Title: 40S ribosomal protein S25 (CHLRE_08g382500v5) in Chlamydomonas reinhardtii

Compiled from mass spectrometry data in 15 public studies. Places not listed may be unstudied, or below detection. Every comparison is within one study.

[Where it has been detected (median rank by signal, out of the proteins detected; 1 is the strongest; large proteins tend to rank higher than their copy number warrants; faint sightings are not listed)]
- cultured cells  #270 of 2600 (11 studies, middle half 160 to 360)

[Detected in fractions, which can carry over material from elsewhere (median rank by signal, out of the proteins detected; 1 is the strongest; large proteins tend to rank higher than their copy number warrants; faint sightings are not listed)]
- cultured cells, nucleus  #76 of 460 (1 study)
- culture medium  #98 of 450 (1 study)
- cultured cells, thylakoids  #230 of 2200 (1 study)
- cultured cells, membranes  #470 of 1800 (1 study)

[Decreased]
- Chlamydomonas reinhardtii CC-4349 cells grown photoautotrophically | very low CO2 (24 h) vs high CO2, in wild type | 1.8x (n=6)